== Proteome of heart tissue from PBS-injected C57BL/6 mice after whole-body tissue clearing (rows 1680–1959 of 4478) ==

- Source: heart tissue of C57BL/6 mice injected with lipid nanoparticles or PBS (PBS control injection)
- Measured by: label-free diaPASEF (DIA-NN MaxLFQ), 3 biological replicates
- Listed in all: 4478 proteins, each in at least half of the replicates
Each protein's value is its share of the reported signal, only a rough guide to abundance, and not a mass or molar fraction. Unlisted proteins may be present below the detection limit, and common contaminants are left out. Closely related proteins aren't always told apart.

RILP-like protein 1 (Rilpl1): 58 ppm; Probable ATP-dependent RNA helicase DDX17 (Ddx17): 58 ppm; Translin (Tsn): 58 ppm; Small integral membrane protein 20 (Smim20): 58 ppm; Large ribosomal subunit protein uL24m (Mrpl24): 58 ppm; Microtubule-associated protein RP/EB family member 1 (Mapre1): 57 ppm; Ataxin-10 (Atxn10): 57 ppm; Radixin (Rdx): 57 ppm; Twinfilin-1 (Twf1): 57 ppm; Synaptobrevin homolog YKT6 (Ykt6): 57 ppm; Mitochondrial import inner membrane translocase subunit Tim9 (Timm9): 57 ppm; Large ribosomal subunit protein uL29 (Rpl35): 57 ppm; Exportin-7 (Xpo7): 57 ppm; Collagen alpha-1(XVIII) chain (Col18a1): 57 ppm; eIF5-mimic protein 2 (Bzw1): 57 ppm, detected in 2 of 3; Asialoglycoprotein receptor 1 (Asgr1): 57 ppm; Large ribosomal subunit protein uL5 (Rpl11): 57 ppm; Aminoacyl tRNA synthase complex-interacting multifunctional protein 1 (Aimp1): 57 ppm; SPRY domain-containing protein 4 (Spryd4): 56 ppm; Transmembrane 9 superfamily member 4 (Tm9sf4): 56 ppm; Coagulation factor XIII A chain (F13a1): 56 ppm; Serine--tRNA ligase, mitochondrial (Sars2): 56 ppm; Large ribosomal subunit protein mL46 (Mrpl46): 56 ppm.
Myosin light chain kinase 3 (Mylk3): 56 ppm; Transcriptional activator protein Pur-alpha (Pura): 56 ppm; Nuclear mitotic apparatus protein 1 (Numa1): 56 ppm; Hepatoma-derived growth factor (Hdgf): 56 ppm; Striatin (Strn): 56 ppm; Trans-1,2-dihydrobenzene-1,2-diol dehydrogenase (Dhdh): 56 ppm; Synaptopodin 2-like protein (Synpo2l): 56 ppm; Nucleosome assembly protein 1-like 1 (Nap1l1): 56 ppm; Hydroxyacylglutathione hydrolase, mitochondrial (Hagh): 56 ppm; Protein Hook homolog 3 (Hook3): 56 ppm; ELMO domain-containing protein 2 (Elmod2): 56 ppm; Signal transducer and activator of transcription 1 (Stat1): 56 ppm; Valine--tRNA ligase (Vars1): 56 ppm; Quinone oxidoreductase (Cryz): 56 ppm; Inositol monophosphatase 1 (Impa1): 55 ppm; Carnosine N-methyltransferase (Carnmt1): 55 ppm; rRNA 2'-O-methyltransferase fibrillarin (Fbl): 55 ppm; Dimethylaniline monooxygenase [N-oxide-forming] 2 (Fmo2): 55 ppm; Glycogen synthase kinase-3 beta (Gsk3b): 55 ppm; Nesprin-1 (Syne1): 55 ppm; RNA-binding protein EWS (Ewsr1): 55 ppm; Galectin-9 (Lgals9): 55 ppm; AP-2 complex subunit sigma (Ap2s1): 55 ppm.
ADP-ribosylation factor GTPase-activating protein 2 (Arfgap2): 55 ppm; Bile salt-activated lipase (Cel): 55 ppm; Hemoglobin subunit epsilon-Y2 (Hbb-y): 55 ppm; SWI/SNF-related matrix-associated actin-dependent regulator of chromatin subfamily A member 5 (Smarca5): 55 ppm; COMM domain-containing protein 10 (Commd10): 55 ppm; 26S proteasome non-ATPase regulatory subunit 11 (Psmd11): 55 ppm; Trafficking protein particle complex subunit 4 (Trappc4): 55 ppm; Cytoglobin (Cygb): 55 ppm; C-Jun-amino-terminal kinase-interacting protein 4 (Spag9): 55 ppm; Proliferation-associated protein 2G4 (Pa2g4): 55 ppm; FYVE and coiled-coil domain-containing protein 1 (Fyco1): 54 ppm; ER membrane protein complex subunit 1 (Emc1): 54 ppm; Probable E3 ubiquitin-protein ligase HERC4 (Herc4): 54 ppm; Dedicator of cytokinesis protein 10 (Dock10): 54 ppm; Glutaredoxin-2, mitochondrial (Glrx2): 54 ppm; BRO1 domain-containing protein BROX (Brox): 54 ppm; Disco-interacting protein 2 homolog A (Dip2a): 54 ppm; ATP-dependent RNA helicase DHX15 (Dhx15): 54 ppm; Malonate--CoA ligase ACSF3, mitochondrial (Acsf3): 54 ppm; E3 ubiquitin-protein ligase CHIP (Stub1): 54 ppm; Argininosuccinate lyase (Asl): 54 ppm; Apolipoprotein B-100 (Apob): 54 ppm; Chemokine subfamily B Cys-X-Cys (Ppbp): 54 ppm.
Frataxin, mitochondrial (Fxn): 54 ppm; Inhibitor of nuclear factor kappa-B kinase-interacting protein (Ikbip): 54 ppm; Ras-related C3 botulinum toxin substrate 2 (Rac2): 54 ppm; Src substrate cortactin (Cttn): 54 ppm; Very-long-chain 3-oxoacyl-CoA reductase (Hsd17b12): 54 ppm; Eukaryotic translation initiation factor 5B (Eif5b): 54 ppm; Sorting nexin-3 (Snx3): 54 ppm; Mitogen-activated protein kinase 3 (Mapk3): 54 ppm; Cytochrome P450 2C55 (Cyp2c55): 54 ppm; Nucleolar RNA helicase 2 (Ddx21): 54 ppm; Heat shock protein 105 kDa (Hsph1): 54 ppm; Small ribosomal subunit protein uS15m (Mrps15): 54 ppm; Crk-like protein (Crkl): 54 ppm; Coiled-coil domain-containing protein 22 (Ccdc22): 54 ppm; Galactokinase (Galk1): 54 ppm; 5'-AMP-activated protein kinase catalytic subunit alpha-1 (Prkaa1): 53 ppm; Large ribosomal subunit protein mL40 (Mrpl40): 53 ppm; Serine/threonine-protein phosphatase 2A 56 kDa regulatory subunit gamma isoform (Ppp2r5c): 53 ppm; Peptidyl-prolyl cis-trans isomerase FKBP2 (Fkbp2): 53 ppm; Multifunctional protein CAD (Cad): 53 ppm; Bleomycin hydrolase (Blmh): 53 ppm; Ethanolamine-phosphate cytidylyltransferase (Pcyt2): 53 ppm; Protein bicaudal D homolog 2 (Bicd2): 53 ppm.
Serine/threonine-protein phosphatase 2B catalytic subunit beta isoform (Ppp3cb/Ppp3cc/Ppp3ca): 53 ppm; Transmembrane emp24 domain-containing protein 4 (Tmed4): 53 ppm; Long-chain-fatty-acid--CoA ligase 5 (Acsl5): 53 ppm; Dual specificity mitogen-activated protein kinase kinase 2 (Map2k2): 53 ppm; Prolyl-tRNA synthetase associated domain-containing protein 1 (Prorsd1): 53 ppm; Glutathione S-transferase theta-3 (Gstt3): 53 ppm; Transforming acidic coiled-coil-containing protein 2 (Tacc2): 53 ppm; 2',3'-cyclic-nucleotide 3'-phosphodiesterase (Cnp): 53 ppm; Ubiquitin-like protein NEDD8 (Nedd8): 53 ppm; Prefoldin subunit 4 (Pfdn4): 53 ppm; DNA topoisomerase 2-beta (Top2b): 53 ppm; S1 RNA-binding domain-containing protein 1 (Srbd1): 52 ppm; Pinin (Pnn): 52 ppm; ATP synthase mitochondrial F1 complex assembly factor 2 (Atpaf2): 52 ppm; Collagen alpha-1(I) chain (Col1a1): 52 ppm; Pancreatic triacylglycerol lipase (Pnlip): 52 ppm; Serine/threonine-protein kinase SIK3 (Sik3): 52 ppm; Prosaposin (Psap): 52 ppm; Nicastrin (Ncstn): 52 ppm; Beta-1,4 N-acetylgalactosaminyltransferase 2 (B4galnt2): 52 ppm; Charged multivesicular body protein 7 (Chmp7): 52 ppm; Uricase (Uox): 52 ppm; Large ribosomal subunit protein uL13 (Rpl13a): 52 ppm.
TraB domain-containing protein (Trabd): 52 ppm; General vesicular transport factor p115 (Uso1): 52 ppm; Serine-threonine kinase receptor-associated protein (Strap): 52 ppm; Golgin subfamily A member 3 (Golga3): 52 ppm; Endophilin-B1 (Sh3glb1): 52 ppm; Carboxylesterase 3A (Ces3a): 52 ppm; GTP-binding protein 4 (Gtpbp4): 52 ppm; Programmed cell death protein 10 (Pdcd10): 52 ppm; Diphosphoinositol polyphosphate phosphohydrolase 1 (Nudt3): 52 ppm; Large ribosomal subunit protein uL3m (Mrpl3): 52 ppm; Ubiquitin domain-containing protein UBFD1 (Ubfd1): 52 ppm; Eukaryotic translation initiation factor 2 subunit 3, X-linked (Eif2s3x): 52 ppm; Fumarylacetoacetase (Fah): 52 ppm; Neutrophilic granule protein (Ngp): 52 ppm; NAD-dependent protein deacetylase sirtuin-2 (Sirt2): 52 ppm; Deoxyguanosine kinase, mitochondrial (Dguok): 52 ppm; Serine/threonine-protein phosphatase 6 catalytic subunit (Ppp6c): 51 ppm; N-acylneuraminate cytidylyltransferase (Cmas): 51 ppm; Integrin alpha-1 (Itga1): 51 ppm; Disks large homolog 1 (Dlg1): 51 ppm; Large ribosomal subunit protein uL23 (Rpl23a): 51 ppm; Erlin-2 (Erlin2): 51 ppm; Ubiquitin carboxyl-terminal hydrolase 47 (Usp47): 51 ppm.
Protein LYRIC (Mtdh): 51 ppm; Large ribosomal subunit protein uL18 (Rpl5): 51 ppm; Thioredoxin-interacting protein (Txnip): 51 ppm; Calcium uniporter protein, mitochondrial (Mcu): 51 ppm; Leukocyte elastase inhibitor A (Serpinb1a): 51 ppm; Casein kinase II subunit alpha (Csnk2a1): 51 ppm; Signal peptidase complex subunit 2 (Spcs2): 51 ppm; Solute carrier family 25 member 35 (Slc25a35): 51 ppm; Transmembrane emp24 domain-containing protein 9 (Tmed9): 51 ppm; Steroid hormone receptor ERR1 (Esrra): 51 ppm; Syntaxin-binding protein 3 (Stxbp3): 51 ppm; Endoplasmic reticulum metallopeptidase 1 (Ermp1): 51 ppm; Dolichyl-diphosphooligosaccharide--protein glycosyltransferase subunit STT3B (Stt3b): 50 ppm; Large ribosomal subunit protein bL9m (Mrpl9): 50 ppm; Clathrin interactor 1 (Clint1): 50 ppm; Probable aminopeptidase NPEPL1 (Npepl1): 50 ppm; Selenoprotein F (Selenof): 50 ppm; Dimethylglycine dehydrogenase, mitochondrial (Dmgdh): 50 ppm; Neurofilament medium polypeptide (Nefm): 50 ppm; Rab3 GTPase-activating protein non-catalytic subunit (Rab3gap2): 50 ppm; Metastasis-associated protein MTA2 (Mta2): 50 ppm; General transcription factor IIF subunit 2 (Gtf2f2): 50 ppm; Large ribosomal subunit protein mL62 (Mrpl58): 50 ppm.
Cdc42-interacting protein 4 (Trip10): 50 ppm; Prefoldin subunit 5 (Pfdn5): 50 ppm; G-rich sequence factor 1 (Grsf1): 50 ppm; ADP-ribosyl cyclase/cyclic ADP-ribose hydrolase 1 (Cd38): 50 ppm; Endoribonuclease LACTB2 (Lactb2): 50 ppm; Phosphoribosyl pyrophosphate synthase-associated protein 2 (Prpsap2): 50 ppm; Activator of 90 kDa heat shock protein ATPase homolog 2 (Ahsa2): 50 ppm; F-BAR domain only protein 2 (Fcho2): 50 ppm; Palmitoyl-protein thioesterase ABHD10, mitochondrial (Abhd10): 50 ppm; H/ACA ribonucleoprotein complex subunit 1 (Gar1): 50 ppm; Protein SCO2 homolog, mitochondrial (Sco2): 50 ppm; Thyroid hormone receptor interactor 11 (Trip11): 50 ppm; NADH dehydrogenase [ubiquinone] 1 alpha subcomplex assembly factor 2 (Ndufaf2): 49 ppm; N-alpha-acetyltransferase 25, NatB auxiliary subunit (Naa25): 49 ppm; Large ribosomal subunit protein eL28 (Rpl28): 49 ppm; Proteasome assembly chaperone 2 (Psmg2): 49 ppm; Large ribosomal subunit protein uL29m (Mrpl47): 49 ppm; Actin-binding protein WASF2 (Wasf2): 49 ppm; Importin subunit alpha-3 (Kpna4): 49 ppm; Transcription elongation regulator 1 (Tcerg1): 49 ppm; Threonine--tRNA ligase 2, cytoplasmic (Tars3): 49 ppm; Vesicle-associated membrane protein 8 (Vamp8): 49 ppm; Arginine and glutamate-rich protein 1 (Arglu1): 49 ppm.
Heat shock protein beta-3 (Hspb3): 49 ppm; Mitotic spindle assembly checkpoint protein MAD1 (Mad1l1): 49 ppm; V-type proton ATPase catalytic subunit A (Atp6v1a): 49 ppm; Sideroflexin-3 (Sfxn3): 49 ppm; ATP-dependent RNA helicase DDX19A (Ddx19a): 49 ppm; Deoxynucleoside triphosphate triphosphohydrolase SAMHD1 (Samhd1): 49 ppm; Heterogeneous nuclear ribonucleoprotein D-like (Hnrnpdl): 49 ppm; Serine/threonine-protein kinase Nek9 (Nek9): 49 ppm; Nuclear distribution protein nudE homolog 1 (Nde1): 49 ppm; Sulfate transporter (Slc26a2): 49 ppm; Peroxisomal trans-2-enoyl-CoA reductase (Pecr): 49 ppm; Sickle tail protein (Skt): 49 ppm; Fat storage-inducing transmembrane protein 1 (Fitm1): 49 ppm; Translocation protein SEC63 homolog (Sec63): 49 ppm; Fructosamine-3-kinase (Fn3k): 49 ppm; Cytosolic 5'-nucleotidase 1A (Nt5c1a): 49 ppm; Adenylosuccinate synthetase isozyme 2 (Adss2): 49 ppm; Hsp90 co-chaperone Cdc37 (Cdc37): 49 ppm; Metalloreductase STEAP4 (Steap4): 49 ppm; Mitogen-activated protein kinase 7 (Mapk7): 49 ppm; Importin subunit beta-1 (Kpnb1): 48 ppm; Unconventional myosin-Id (Myo1d): 48 ppm; Protein DOP1B (Dop1b): 48 ppm.
Glyceraldehyde-3-phosphate dehydrogenase (Gapdh): 48 ppm; S-adenosylmethionine synthase isoform type-2 (Mat2a): 48 ppm; U2 snRNP-associated SURP motif-containing protein (U2surp): 48 ppm; Large ribosomal subunit protein uL14 (Rpl23): 48 ppm; Signal peptidase complex catalytic subunit SEC11A (Sec11a): 48 ppm; SERPINE1 mRNA-binding protein 1 (Serbp1): 48 ppm; ER membrane protein complex subunit 8 (Emc8): 48 ppm; Cytochrome P450 2E1 (Cyp2e1): 48 ppm; Keratin, type I cytoskeletal 18 (Krt18): 48 ppm; Small ribosomal subunit protein mS22 (Mrps22): 48 ppm; UDP-N-acetylglucosamine--peptide N-acetylglucosaminyltransferase 110 kDa subunit (Ogt): 48 ppm; Large ribosomal subunit protein eL34 (Rpl34): 48 ppm; Queuosine 5'-phosphate N-glycosylase/hydrolase (QNG1): 48 ppm; UBX domain-containing protein 1 (Ubxn1): 48 ppm; Sodium/calcium exchanger 1 (Slc8a1): 48 ppm; Neuroplastin (Nptn): 48 ppm; von Willebrand factor (Vwf): 48 ppm; Peroxiredoxin-like 2A (Prxl2a): 48 ppm; Translation factor Guf1, mitochondrial (Guf1): 48 ppm; Intermembrane lipid transfer protein VPS13C (Vps13c): 48 ppm; Signal recognition particle receptor subunit beta (Srprb): 48 ppm; Aquaporin-1 (Aqp1): 48 ppm; RNA 3'-terminal phosphate cyclase (RtcA): 48 ppm.
Melanoma inhibitory activity protein 2 (Mia2): 48 ppm; Protein phosphatase 1 regulatory subunit 12A (Ppp1r12a): 48 ppm; Plexin-B2 (Plxnb2): 48 ppm; Chymopasin (Ctrl): 47 ppm; Sorting nexin-1 (Snx1): 47 ppm; Eukaryotic translation initiation factor 2B, subunit 3 (Eif2b3): 47 ppm; Sister chromatid cohesion protein PDS5 homolog A (Pds5a): 47 ppm; Guanine nucleotide-binding protein subunit alpha-11 (Gna11): 47 ppm; CDGSH iron-sulfur domain-containing protein 2 (Cisd2): 47 ppm; Ral GTPase-activating protein subunit alpha-1 (Ralgapa1): 47 ppm; Deaminated glutathione amidase (Nit1): 47 ppm; Protein FAM3C (Fam3c): 47 ppm; DCN1-like protein 2 (Dcun1d2): 47 ppm; Integrin-linked kinase-associated serine/threonine phosphatase 2C (Ilkap): 47 ppm; Acyl-coenzyme A synthetase ACSM5, mitochondrial (Acsm5): 47 ppm, detected in 2 of 3; Glutaminase kidney isoform, mitochondrial (Gls): 47 ppm; Mitochondrial intermembrane space import and assembly protein 40 (Chchd4): 47 ppm; Myoferlin (Myof): 47 ppm; Dihydroorotate dehydrogenase (quinone), mitochondrial (Dhodh): 47 ppm; Myosin, heavy chain 15 (Myh15): 47 ppm; 26S proteasome non-ATPase regulatory subunit 5 (Psmd5): 47 ppm; Influenza virus NS1A-binding protein homolog (Ivns1abp): 47 ppm; SUMO-activating enzyme subunit 1 (Sae1): 47 ppm.
Nuclear pore complex protein Nup98-Nup96 (Nup98): 47 ppm; WASH complex subunit 4 (Washc4): 47 ppm; Transmembrane protein 70, mitochondrial (Tmem70): 47 ppm; Ankyrin repeat and BTB/POZ domain-containing protein 2 (Abtb2): 47 ppm; Large ribosomal subunit protein eL13 (Rpl13): 47 ppm; Tyrosine-protein phosphatase non-receptor type 6 (Ptpn6): 47 ppm; Alpha-taxilin (Txlna): 47 ppm; Transmembrane emp24 domain-containing protein 5 (Tmed5): 47 ppm; Xaa-Pro aminopeptidase 1 (Xpnpep1): 47 ppm; NAD(P)H dehydrogenase [quinone] 1 (Nqo1): 46 ppm; UDP-glucuronosyltransferase 1A1 (Ugt1a1): 46 ppm; Large ribosomal subunit protein bL19m (Mrpl19): 46 ppm; Myosin light chain 6B (Myl6b): 46 ppm; Protein Niban 2 (Niban2): 46 ppm; Putative RNA-binding protein Luc7-like 2 (Luc7l2/Luc7l): 46 ppm; NAD(P) transhydrogenase, mitochondrial (Nnt): 46 ppm; Small glutamine-rich tetratricopeptide repeat-containing protein alpha (Sgta): 46 ppm; Estradiol 17-beta-dehydrogenase 2 (Hsd17b2): 46 ppm; Eosinophil peroxidase (Epx): 46 ppm; Target of Myb1 membrane trafficking protein (Tom1): 46 ppm; Ubiquitin carboxyl-terminal hydrolase 2 (Usp2): 46 ppm; Bone morphogenetic protein 10 (Bmp10): 46 ppm, detected in 2 of 3; Cytosolic endo-beta-N-acetylglucosaminidase (Engase): 46 ppm.
Vesicle transport through interaction with t-SNAREs homolog 1B (Vti1b): 46 ppm; FAD synthase (Flad1): 46 ppm; NFU1 iron-sulfur cluster scaffold homolog, mitochondrial (Nfu1): 46 ppm; Nuclear factor 1 A-type (Nfia): 46 ppm.